== Rattus norvegicus Hook1 (Hook microtubule-tethering protein 1) ==

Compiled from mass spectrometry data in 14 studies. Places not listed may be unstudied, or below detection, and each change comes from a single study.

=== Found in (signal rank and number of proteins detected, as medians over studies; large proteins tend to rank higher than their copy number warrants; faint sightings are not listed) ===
  spermatids — rank 1100 of 4200 (1 study)
  spermatocytes — rank 1100 of 4300 (1 study)
  neurointermediate lobe of pituitary — rank 2200 of 7400 (2 studies, 2100 to 2400)
  liver — rank 2100 of 4600 (3 studies, 1500 to 3000)
  testis — rank 2500 of 5600 (1 study)
  prostate — rank 2200 of 3900 (1 study)
  INS-1 cells — rank 2500 of 5000 (1 study)
  kidney — rank 3300 of 7300 (3 studies, 3000 to 3500)
  INS-1E cells — rank 4200 of 10000 (1 study)
  frontal cortex — rank 3300 of 4800 (1 study)
  kidney tubules — rank 3800 of 5900 (1 study)
  heart primordium — rank 4800 of 7200 (1 study)

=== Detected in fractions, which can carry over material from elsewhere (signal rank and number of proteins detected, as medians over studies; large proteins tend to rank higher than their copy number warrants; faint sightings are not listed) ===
  INS-1E cells, cytoplasm — rank 2000 of 6800 (1 study)

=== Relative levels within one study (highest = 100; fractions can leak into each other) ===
  fractions of INS-1E cells: cytoplasm 100, whole 35, nucleus 14, membranes 7

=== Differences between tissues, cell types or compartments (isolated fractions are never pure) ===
  Rattus norvegicus INS-1E cells; cytoplasm vs total lysate: 2.2-fold higher (n=3)
  Rattus norvegicus INS-1E cells; membrane fraction vs total lysate: 6.2-fold lower (n=3)
  Rattus norvegicus INS-1E cells; nucleus vs total lysate: 2.6-fold lower (n=3)
  Rattus norvegicus; testis vs kidney: 2.1-fold higher (n=4)